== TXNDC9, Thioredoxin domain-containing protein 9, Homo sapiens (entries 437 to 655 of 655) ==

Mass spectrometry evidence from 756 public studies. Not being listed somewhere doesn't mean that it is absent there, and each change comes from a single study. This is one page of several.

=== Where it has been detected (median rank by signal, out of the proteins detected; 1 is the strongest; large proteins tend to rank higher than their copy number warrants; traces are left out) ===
* pelvis: no. 3500 of 5400 (1 study)
* HPAF-II cells: no. 3300 of 4900 (1 study)
* white matter: no. 3900 of 6900 (1 study)
* iPSC-derived cortical neurons: no. 3500 of 5500 (2 studies, 3200 to 3800)
* stem cell-derived islets: no. 3300 of 4700 (1 study)
* pelvis bone marrow: no. 3500 of 5500 (1 study)
* prostate cancer organoids: no. 4000 of 7100 (1 study)
* bone marrow plasma cells: no. 3700 of 5900 (1 study)
* jejunal enteroids: no. 4000 of 6700 (1 study)
* left atrium: no. 3500 of 5300 (1 study)
* PEO1 cells: no. 3900 of 6300 (1 study)
* vertebra: no. 3700 of 5700 (1 study)
* breast tumor: no. 4000 of 6700 (1 study)
* HCT116 cells: no. 4000 of 6700 (13 studies, middle half 3300 to 4200)
* iPSC-derived macrophages: no. 4100 of 7200 (2 studies, 3100 to 5200)
* fibroblasts (Homo sapiens with Human betaherpesvirus 5): no. 4000 of 6900 (1 study)
* medulloblastoma tumor: no. 4400 of 8300 (1 study)
* myocardium: no. 3800 of 6000 (1 study)
* MCF7 and T47D cells: no. 4200 of 7400 (1 study)
* HFF-1 cells: no. 3600 of 5400 (3 studies, 1600 to 4200)
* liver: no. 4300 of 7500 (2 studies, 4100 to 4400)
* HMy2.C1R cells: no. 4300 of 7700 (1 study)
* KURAMOCHI cells: no. 3500 of 5100 (1 study)
* JJN-3 cells: no. 4500 of 8400 (1 study)
* medulloblastoma: no. 4400 of 7700 (2 studies)
* brain organoids (Homo sapiens with Oropouche virus): no. 3600 of 5200 (1 study)
* foreskin fibroblasts: no. 4300 of 7200 (1 study)
* left ventricle: no. 3800 of 5800 (2 studies, 2800 to 4800)
* A673 cells: no. 3900 of 5900 (2 studies, 3600 to 4100)
* HCCLM3 cells: no. 3900 of 5800 (1 study)
* LNCaP AI cells: no. 4200 of 6700 (1 study)
* MEL202 R625G-DEG cells: no. 4500 of 7900 (1 study)
* intestinal organoid monolayers (Homo sapiens with microbial community): no. 4100 of 6300 (1 study)
* KM12SM cells: no. 4200 of 6700 (1 study)
* enteroids: no. 4100 of 6300 (1 study)
* TEX cells: no. 4300 of 6800 (1 study)
* Huh7 cells (Homo sapiens with MERS coronavirus): no. 4400 of 6900 (1 study)
* kidney: no. 4200 of 6400 (1 study)
* ovarian clear cell carcinoma cells: no. 4200 of 6100 (1 study)
* HFFF-TERT fibroblasts (Homo sapiens with human cytomegalovirus): no. 4000 of 5800 (1 study)
* breast: no. 4600 of 7300 (1 study)
* hippocampal graft (Homo sapiens with Mus musculus): no. 4700 of 7600 (1 study)
* synovial membrane: no. 4600 of 7000 (1 study)
* BE(2)-C cells: no. 4800 of 7400 (1 study)
* Ishikawa cells: no. 4700 of 6800 (1 study)
* VCaP cells: no. 4800 of 7100 (1 study)
* valve interstitial cells: no. 5000 of 7600 (1 study)
* pancreatic islets: no. 4800 of 6900 (1 study)
* NCI-H929 cells: no. 5400 of 8500 (1 study)
* D283 Med cells: no. 5900 of 9600 (1 study)
* PSN1 cells: no. 5800 of 8900 (1 study)
* NCI-H660 cells: no. 6200 of 9500 (1 study)

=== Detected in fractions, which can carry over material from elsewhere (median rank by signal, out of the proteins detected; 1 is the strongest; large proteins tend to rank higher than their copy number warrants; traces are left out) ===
* IMR-90 cells, insoluble fraction: no. 690 of 7300 (1 study)
* HEK293F cells, cytoplasm: no. 1200 of 5700 (1 study)
* fibroblasts, cytosol: no. 1400 of 6100 (1 study)
* BEAS-2B cells, cytoplasm: no. 1100 of 3800 (1 study)
* fibroblasts, cytosol (Homo sapiens with Murine respirovirus): no. 1400 of 5900 (1 study)
* BLaER1 cells, chromatin: no. 1300 of 4800 (1 study)
* engineered vascular tissue, ECM-enriched extract (guanidine): no. 2000 of 7800 (1 study)
* HEK293T cells, microsomes: no. 1900 of 6400 (1 study)

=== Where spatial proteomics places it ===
* proteasome: Flp-In 293 cells, CFBE41o- cells, A549 cells
* cytosol: NCI-H727 cells, HEK293 cells, iNeurons
* cytosol, including cytoskeleton: HCC827 cells, NCI-H322 cells

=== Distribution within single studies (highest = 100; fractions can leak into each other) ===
* haematopoietic and lymphoid cancer cell lines 100, pleura cancer cell lines 80, kidney cancer cell lines 78, skin cancer cell lines 65, down to endometrium cancer cell lines 36
* liver sinusoidal endothelial cells 100, hepatic stellate cells 53, Kupffer cells 14
* induced pluripotent stem cells 100, RKO cells 91, HT-29 cells 50
* U-937 cells 100, THP-1 cells 95, PLB-985 cells 94, OCI-AML5 cells 84, down to ME-1 cells 30
* COR-L24 cells 100, TT cells 60, SU.86.86 cells 47, KYSE-270 cells 39
* RPE1 cells 100, U2OS cells 99, HEK293T cells 45, HCT116 cells 22
* Hep3B cells 100, PH5CH hepatocytes 94, HLE cells 75, HLF cells 71, down to HuH-1 cells 29
* SK-MEL-147 cells 100, BLM cells 95, NCI-H2030 cells 94, LPS141 cells 83, down to MCF7 cells 28
* SW1990 cells 100, Panc 10.05 cells 83, AsPC-1 cells 79, MIA PaCa-2 cells 74, down to PANC-1 cells 41
* U2OS cells 100, HepG2 cells 60, K562 cells 56, GAMG cells 54, down to LNCaP cells 10
* Hep3B cells 100, PH5CM-LTb1 cells 96, PH5CH cells 94, PH5CH-LTm cells 93, down to HuH-1 cells 29
* NCI-H23 cells culture medium 100, NCI-H1437 cells culture medium 55, NCI-H1975 cells culture medium 45
* JHOC-5 cells 100, ES-2 cells 93, SK-OV-3 cells 43, NIH:OVCAR-3 cells 39, down to IGROV1 cells 25
* fractions of neural stem cells: cytosol 100, whole 81, nucleus 23
* fractions of MDA-MB-231 cells: small extracellular vesicles 100, large extracellular vesicles 79, blebbisomes 64, motile vesicles 41

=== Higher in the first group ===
* PeS-9 (4 µM, 48 h) vs DMSO vehicle — human 22Rv1 prostate cancer cells — quantified only in PeS-9 48 h (n=3)
* NS1 G184R vs NS1 G184 virus (dsRNA-binding mutant, F103/M106 background) — human A549 cells — 1.8× (n=6)
* EBV infection (2 days) vs uninfected — primary B cells isolated from human peripheral blood and cultured — 1.4× (n=3)
* EBV infection (4 days) vs uninfected — primary B cells isolated from human peripheral blood and cultured — 1.3× (n=3)
* triple-negative breast tumor vs matched adjacent non-tumor tissue — surgically resected breast tissue from patients with triple-negative breast cancer — 1.8× (n=9)
* BT-549 triple-negative breast cancer cells vs non-tumorigenic MCF-10A cells — human BT-549 breast cancer cells vs human MCF-10A breast epithelial cells — 4.3× (n=9)
* TNFa-mix vs untreated — human Caco-2 cells — 1.7× (n=6)
* colorectal cancer tumor vs adjacent normal tissue — colon tissue from colorectal cancer patients — 1.6× (n=45)
* MG132 vs DMSO in cysteine-free medium — human HEK293T cells — 1.6× (n=4)
* PSTK knockout vs wild type, both treated with BSO — human HT-1080 cells — 1.8× (n=5)
* JC polyomavirus infection (day 21) vs mock infection — small extracellular vesicles from the supernatant of human iPSC-derived astrocytes — 1.7× (n=4)
* JC polyomavirus infection (day 28) vs mock infection — small extracellular vesicles from the supernatant of human iPSC-derived astrocytes — 1.8× (n=4)
* pitavastatin plus GGPP vs pitavastatin alone, in BRAF-inhibitor resistant cells — human K029A melanoma cells — 1.3× (n=3)
* ATP6V1E1 knockdown vs non-targeting control — lysosomes isolated by Lyso-IP from human K562 CRISPRi cells (total lysosomal extract) — 1.3× (n=3)
* FGF2 (24 h) vs control — human MCF-7 breast cancer cells — 2.1× (n=3)
* FGF4 (24 h) vs control — human MCF-7 breast cancer cells — 1.8× (n=3)
* MDA-MB-231 triple-negative breast cancer cells vs non-tumorigenic MCF-10A cells — human MDA-MB-231 breast cancer cells vs human MCF-10A breast epithelial cells — 6.2× (n=9)
* extracellular ORF8 (48 h) vs mock — human monocyte-derived M1 macrophages (M-CSF differentiated, then LPS and IFN-γ for 2 days) — 1.6× (n=3)
* IGF1 supplementation vs none, day 5 of differentiation — primary human myotubes differentiated in culture from skeletal muscle myoblasts in serum-free medium — 1.9× (n=4)
* IGF1 supplementation vs none, day 9 of differentiation — primary human myotubes differentiated in culture from skeletal muscle myoblasts in serum-free medium — 1.6× (n=4)
* IGF1 supplementation vs none, day 10 of differentiation — primary human myotubes differentiated in culture from skeletal muscle myoblasts in serum-free medium — 1.6× (n=4)
* 3 nM carfilzomib (16 h) vs DMSO — human OPM2 multiple myeloma cells — 1.4× (n=3)
* STAU1 knockdown vs control — human RD embryonal rhabdomyosarcoma cells — 1.7× (n=3)
* 48 h after enzymatic dissociation vs undissociated monolayer — human induced pluripotent stem cell-derived retinal pigment epithelium monolayers — 1.3× (n=3)
* palbociclib alone (enlarged) vs palbociclib plus Torin1 for 6 days — human RPE1 cells arrested in G1 with palbociclib — 1.3× (n=3)
* differentiated vs undifferentiated, wild type — human SH-SY5Y neuroblastoma cells — 1.5× (n=3)
* 10-fold excess cysteine vs complete medium (24 h) — human SKBR3 cells — 1.7× (n=3)
* 500 nM decitabine vs untreated — human SKOV3-IP1 ovarian cancer cells — 1.6× (n=3)
* 1 nM R1881 for 28 h vs DMSO — human VCaP prostate cancer cells after 2 days in hormone-deprived medium — 1.9× (n=3)

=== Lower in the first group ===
* 6 Gy irradiation (48 h) vs untreated, in PBRM1 knockout cells — human 1BR3-hTERT immortalized fibroblasts — 1.5× (n=2)
* gefitinib (48 h) vs untreated, both with control siRNA — human A431 epidermoid carcinoma cells — 1.4× (n=3)
* PR8 wild-type influenza A virus infection vs mock — human A549 cells — 2.3× (n=6)
* PR8 virus with NS1 F103/M106 infection vs mock — human A549 cells — 1.8× (n=6)
* RTCB knockout vs non-targeting control, both pre-treated with interferon alpha — human A549 lung adenocarcinoma cells pre-treated with interferon alpha — 1.8× (n=4)
* A. baumannii outer membrane vesicles (100 μg/ml, 3 h) vs PBS — human A549 lung epithelial cells — 1.5× (n=5)
* TGS1 knockdown vs control shRNA — human acute myeloid leukaemia cells — 1.8× (n=3)
* embryoid bodies vs iPSCs — embryoid bodies differentiated from human hi12 iPSCs vs human hi12 induced pluripotent stem cells — 1.5× (n=3)
* embryoid body differentiation vs undifferentiated stem cells — embryoid bodies differentiated from human H9 embryonic stem cells vs human H9 embryonic stem cells — 1.5× (n=3)
* doxycycline-induced EWSR1-FLI1 knockdown vs untreated — human EW-22 Ewing sarcoma cells with doxycycline-inducible EWSR1-FLI1 shRNA — 1.5× (n=3)
* 10 uM niclosamide vs DMSO — human foreskin fibroblasts (HFF) — 2.3× (n=3, technical repeats)
* Alzheimer's disease (Braak 4-6) vs non-demented controls (Braak 0-3) — frontal cortex tissue homogenates from human donors — 1.6× (n=30)
* cerebral amyloid angiopathy vs non-demented controls (Braak 0-3) — frontal cortex tissue homogenates from human donors — 1.8× (n=5)
* MRPS27 knockout vs wild type — human HEK293 cells — 3.3× (n=4)
* MRPS31 knockout vs wild type — human HEK293 cells — 2× (n=4)
* HA-tagged Orf9b expression vs mock, in wild-type cells — human HEK293 cells grown on galactose medium — quantified only in WT mock (n=4)
* HA-tagged Orf9b expression vs mock, in TOM70 knockdown cells — human HEK293 cells grown on galactose medium — quantified only in KD mock (n=4)
* hypoxia (1% O2, 1 week) vs normoxia (21% O2) — human HEK293 wild-type cells — 1.6× (n=3)
* doxycycline-induced SPG7 E409Q vs uninduced (DMSO) — human HEK cells with inducible His-tagged SPG7 — 1.7× (n=5)
* DMAC1 knockout vs wild type — human HEK293T cells — 1.6× (n=3)
* 14 days on 2D polystyrene vs day 0 — CD34-positive hematopoietic stem cells from mobilized peripheral blood of healthy donors, expanded in vitro — 1.6× (n=4)
* day 11 vs day 7 of culture — human hematopoietic stem cells cultured ex vivo — 2.4× (n=4)
* narciclasine (24 h) vs DMSO — human HMC3 microglial cells — 1.8× (n=3)
* Torin2 (24 h) vs DMSO — human HMC3 microglial cells — 2.2× (n=3)
* day 7 vs day 0 of differentiation — human imBMEP-A immortalized bone marrow erythroid progenitor cells — 4.4× (n=8)
* induced hepatocytes vs iPSCs, both control — induced hepatocytes differentiated from human iPSCs in culture vs human induced pluripotent stem cells — 4.3× (n=5)
* Ngn2-induced neurons (18 days) vs hiPSCs — human hiPSC-derived Ngn2-induced neurons vs human hiPSCs — 1.7× (n=2)
* day 2 vs day 0 of neuronal differentiation — H9 human embryonic stem cells differentiating into induced neurons by NGN2 induction — 1.5× (n=2)
* day 4 vs day 0 of neuronal differentiation — H9 human embryonic stem cells differentiating into induced neurons by NGN2 induction — 2× (n=2)
* day 6 vs day 0 of neuronal differentiation — H9 human embryonic stem cells differentiating into induced neurons by NGN2 induction — 1.7× (n=2)
* day 40 neurons vs undifferentiated iPSCs — human iPSC-derived NGN2-induced glial-free excitatory neurons (igNeurons) differentiated from iPSCs — 1.6× (n=3)
* day 14 of neuronal induction vs undifferentiated iPSCs — human iPSC-derived cells carrying doxycycline-inducible NGN2, cultured feeder-free — 1.6× (n=3)
* day 17 of differentiation vs day 0 — human induced pluripotent stem cells differentiated into keratinocytes in culture — 1.6× (n=5)
* day 3 of neuronal differentiation vs undifferentiated iPSCs — human KOLF2.1J iPSCs differentiated into neurons in culture — 1.7× (n=5)
* day 7 of neuronal differentiation vs undifferentiated iPSCs — human KOLF2.1J iPSCs differentiated into neurons in culture — 1.5× (n=5)
* day 5 vs day 0 of doxycycline-induced NGN3 differentiation — human NGN3-inducible iPSC-derived neurons (NGN3m line) differentiated in culture — 1.8× (n=3)
* day 5 vs day 3 of doxycycline-induced NGN3 differentiation — human NGN3-inducible iPSC-derived neurons (NGN3m line) differentiated in culture — 1.8× (n=3)
* day 7 of differentiation vs day 0 iPSCs — human Ff-I01 iPSCs differentiated into hepatocyte-like cells in 2D culture — 2.2× (n=3)
* day 9 of differentiation vs day 0 iPSCs — human Ff-I01 iPSCs differentiated into hepatocyte-like cells in 2D culture — 2.8× (n=3)
* day 11 of differentiation vs day 0 iPSCs — human Ff-I01 iPSCs differentiated into hepatocyte-like cells in 2D culture — 2.9× (n=3)
* day 13 of differentiation vs day 0 iPSCs — human Ff-I01 iPSCs differentiated into hepatocyte-like cells in 2D culture — 3.6× (n=3); this study has 2 more such comparisons
* pitavastatin (24 h) vs DMSO, in BRAF-inhibitor resistant cells — human K029A melanoma cells — 1.3× (n=3)
* chronic BRAF-inhibitor resistant vs parental, both DMSO-treated — human K029A melanoma cells — 1.4× (n=3)
* PMA vs untreated, in SNORD127-inactivated cells — human K562 cells with SNORD127 gene inactivated — 2.5× (n=3)
* PMA vs untreated, in SNORD98-inactivated cells — human K562 cells with SNORD98 gene inactivated — 1.8× (n=4)
* PMA vs untreated, in SNORD91A-inactivated cells — human K562 cells with SNORD91A gene inactivated — 2.8× (n=4)
* imatinib-resistant ImR vs parental K562, both drug-free — human K562 chronic myeloid leukemia cells and their imatinib-resistant derivative ImR — 1.6× (n=4)
* imatinib vs untreated in K562 — human K562 chronic myeloid leukemia cells and their imatinib-resistant derivative ImR — 1.5× (n=4)
* differentiation day 1 (24 h) vs proliferating myoblasts (day -1) — immortalized human KM155C25 skeletal muscle satellite cells — 1.7× (n=3)
* differentiation day 2 (48 h) vs proliferating myoblasts (day -1) — immortalized human KM155C25 skeletal muscle satellite cells — 1.6× (n=3)
* differentiation day 3 (72 h) vs proliferating myoblasts (day -1) — immortalized human KM155C25 skeletal muscle satellite cells — 1.5× (n=3)
* differentiation day 4 (96 h) vs proliferating myoblasts (day -1) — immortalized human KM155C25 skeletal muscle satellite cells — 1.6× (n=3)
* compound T (48 h) vs DMSO — human LNCaP cells — 2.1× (n=3)
* STARD7 shRNA knockdown vs control shRNA — human MCF7 breast cancer cells — 1.8× (n=3)
* palbociclib (7 days) vs DMSO, in serum-containing medium — human MDA-MB-231 breast cancer cells — 1.5× (n=2)
* palbociclib (7 days) vs DMSO, serum-free medium for the last 24 h — human MDA-MB-231 breast cancer cells — 1.3× (n=3)
* radioresistant vs parental (radiosensitive) — human MDA-MB-231 triple-negative breast cancer cells — 1.5× (n=3)
* JPH203 vs untreated — human MIA PaCa-2 pancreatic cancer cells — 1.4× (n=3)
* FT709 (10 µM, 24 h) vs DMSO — human MiaPaCa-2 pancreatic cancer cells — 1.6× (n=6)
* palbociclib (24 h) vs DMSO — human MM.1S multiple myeloma cells — 1.3× (n=2)
* YKL-06-102 (24 h) vs DMSO — human MM.1S multiple myeloma cells — 1.3× (n=2)
* 100 nM crenolanib vs DMSO control — human MOLM-14 acute myeloid leukemia cells — 1.5× (n=3)
* crenolanib plus HPI-1 combination vs DMSO control — human MOLM-14 acute myeloid leukemia cells — 1.3× (n=3)
* ALKAL2 with lorlatinib vs ALKAL2 alone, 24 h — human NB1 neuroblastoma cells — 1.4× (n=2)
* day 21 neural stem cells vs day 0 iPSCs — 3D neural stem cell spheroids derived from human SBAD2 iPSCs by neural induction vs human SBAD2 induced pluripotent stem cells — quantified only in hiPSC D0 (n=5)
* 500 nM brequinar (7 days) vs DMSO — human PaTu-8902 pancreatic cancer cells — 1.5× (n=3)
* 5 uM brequinar (7 days) vs DMSO — human PaTu-8902 pancreatic cancer cells — 1.4× (n=3)
* 5 uM brequinar (24 h) vs DMSO — human PaTu-8988T pancreatic cancer cells — 1.4× (n=3)
* compound T (48 h) vs DMSO — human PC3 cells — 2× (n=3)
* day 3 vs day 0 of neuronal induction, 2D culture — human ReNcell neural stem cells differentiated into neurons — 2.5× (n=2)
* day 8 vs day 0 of neuronal induction, 2D culture — human ReNcell neural stem cells differentiated into neurons — 2.2× (n=2)
* day 18 vs day 0 of neuronal induction, 2D culture — human ReNcell neural stem cells differentiated into neurons — 2.1× (n=2)
* day 3 vs day 0 of neuronal induction, 3D culture — human ReNcell neural stem cells differentiated into neurons — 1.5× (n=2); this study has 2 more such comparisons
* retinoic acid in 10% FBS for 6 days vs undifferentiated — human SH-SY5Y neuroblastoma cells — 1.7× (n=3)
* retinoic acid then retinoic acid plus TPA in 10% FBS for 6 days vs undifferentiated — human SH-SY5Y neuroblastoma cells — 1.7× (n=3)
* 8 days vs 0 min of differentiation — human pluripotent stem cells differentiating into cerebral organoids — 1.4× (n=4)
* SW620 vs SW480 cells — human SW620 colorectal adenocarcinoma cells vs human SW480 colorectal adenocarcinoma cells — 1.5× (n=3)
* Pladienolide B (1.5 nM, 48 h) vs untreated — human SW620 colorectal adenocarcinoma cells — 1.3× (n=3)
* Semliki Forest virus infection vs mock — human THP-1 cells — 1.6× (n=4)
* MVA infection (12 h) vs mock-infected (12 h) — PMA-differentiated human THP-1 macrophages — 1.3× (n=2)
* MVA infection with cytosine arabinoside (12 h) vs mock-infected (12 h) — PMA-differentiated human THP-1 macrophages — 1.3× (n=2)
* PMA-differentiated M0 macrophages vs undifferentiated THP-1 monocytes — PMA-differentiated human THP-1 macrophages vs human THP-1 cells — 1.7× (n=3)
* DON plus prostratin vs untreated — human U1 promonocytic cells latently infected with HIV-1 — 1.4× (n=3)
* CPSF6 knockdown vs non-silencing control, both at 37 °C — human U-2 OS osteosarcoma cells — 1.7× (n=4)
* CPSF6 knockdown vs non-silencing control, both at 39 °C — human U-2 OS osteosarcoma cells — 1.9× (n=4)
* H2O2 (60 min) vs untreated — chromatin fraction of human U2OS cells — 1.6× (n=4)
* TA shRNA knockdown vs no knockdown, both with doxycycline for 9 days — human WaGa Merkel cell carcinoma cells — 2.4× (n=3)
* TA shRNA knockdown vs wild type (10 days) — human WaGa Merkel cell carcinoma cells — 1.6× (n=3)

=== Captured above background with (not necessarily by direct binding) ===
* BirA*-GR pull-down vs BirA* alone, both vehicle-treated — BioID streptavidin pull-downs of BirA*-GR from human Flp-In T-REx 293 cells vs streptavidin pull-downs of BirA* control from human Flp-In T-REx 293 cells — 13× (n=2)
* anti-FLAG (FLAG-TCF7L1) pull-down vs IgG control — chromatin immunoprecipitates from doxycycline-induced human H9-TCF7L1 embryonic stem cells — 14× (n=3)
* anti-CCT3 IP vs mock IgG IP, cytoplasmic fraction — pull-downs from the cytoplasmic fraction of DSP-crosslinked human HEK293-F cells — quantified only in cytoplasm CCT3 (n=4)
* anti-CCT3 IP vs mock IgG IP, nuclear fraction — pull-downs from the nuclear fraction of DSP-crosslinked human HEK293-F cells — quantified only in nucleus CCT3 (n=4)
* BioID-Myc-EYA4 pull-down vs BioID-Myc alone — streptavidin pull-downs of biotinylated proteins from human HEK293T cells expressing BioID-Myc constructs — 2.6× (n=4)
* BirA-KINDLIN3 vs wild type, both with biotin — streptavidin pull-downs from human NB4 promyelocytic leukemia cells differentiated with ATRA for 7 days — quantified only in BirA-KINDLIN3 + biotin (n=3)
* BirA-KINDLIN3 vs wild type, both without added biotin — streptavidin pull-downs from human NB4 promyelocytic leukemia cells differentiated with ATRA for 7 days — quantified only in BirA-KINDLIN3 no biotin (n=3)
* StcE E447D pull-down vs unenriched lysate — StcE E447D mucin pull-downs from human OVCAR-3 ovarian cancer cell lysate vs human OVCAR-3 ovarian cancer cell lysate — 150× (n=3)
* surface-biotinylated capture vs control capture, hypoxia — streptavidin pull-downs from patient-derived glioblastoma culture U3017MG — quantified only in Surface hypoxia (n=3)

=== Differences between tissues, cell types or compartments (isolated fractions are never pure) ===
* nucleus vs cytosol, resting cells — Homo sapiens CD4+ T cells — 5.4× lower (n=3)
* membrane/organelle fraction vs cytosol, resting cells — Homo sapiens CD4+ T cells — 3.5× lower (n=3)
* HCT116 vs HCT15 cells, both with BSA vehicle — Homo sapiens — 2.5× lower (n=6)
* hepatic stellate cells vs hepatocytes — Homo sapiens — quantified only in Stellate cells (n=3)
* HepG2 cells vs PH5CH hepatocytes — Homo sapiens — 2× lower (n=3)
* HT-29 cells vs iPSCs — Homo sapiens — 1.9× lower (n=3)
* HUVECs vs iPSCs — Homo sapiens — 1.9× higher (n=3)
* MoVes vs small EVs — extracellular vesicles from human MDA-MB-231 breast cancer cells — 2.3× lower (n=3)
* nucleus vs whole cell input — human neural stem cells — 3.4× lower (n=4)
* nucleus vs cytosol — human neural stem cells — 4.4× lower (n=4)
* PC3 vs 22RV1 cells, both vehicle controls in full medium — Homo sapiens — 2.5× higher (n=2)

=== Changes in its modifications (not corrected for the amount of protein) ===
* S188 phosphorylation (O14530): cisplatin for 24 h vs untreated, V5-CT45 cells — human OVCAR5 ovarian cancer cells — quantified only in CT45 untreated (n=4)
* S188 phosphorylation (O14530): DYRK1A(WT)-SFB overexpression vs parental — human RPE-1 retinal pigment epithelial cells — 1.6× lower (n=4)
* S188 phosphorylation (O14530): 10 µM ALGERNON (72 h) vs untreated — human U251 glioblastoma cells — 1.5× higher (n=4)
* S221 and/or S223 phosphorylation (O14530): vvDD-IL2 vaccinia virus infection vs mock — human PANC-1 pancreatic carcinoma cells — 1.4× lower (n=4)